# Type VI secretion system component TssA1 (tssA1), Pseudomonas aeruginosa [Q9I750]

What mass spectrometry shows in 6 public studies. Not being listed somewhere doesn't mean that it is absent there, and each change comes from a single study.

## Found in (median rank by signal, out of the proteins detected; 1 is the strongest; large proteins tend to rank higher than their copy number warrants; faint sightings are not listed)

cultured cells | no. 1600 of 3800 (5 studies, 1200 to 2300)
cultured cells (Pseudomonas aeruginosa with Pseudomonas phage phiKZ) | no. 1700 of 3300 (1 study)

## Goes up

carbenicillin (4 h) vs untreated 4 h control, in Pseudomonas aeruginosa clinical isolate LESB58 grown in cation-adjusted Mueller-Hinton broth: 16x (n=4)
piperacillin (4 h) vs untreated 4 h control, in Pseudomonas aeruginosa clinical isolate LESB58 grown in cation-adjusted Mueller-Hinton broth: 2x (n=4)
10 µM D3 vs DMSO, in Pseudomonas aeruginosa PAO1 cells: 1.5x (n=4)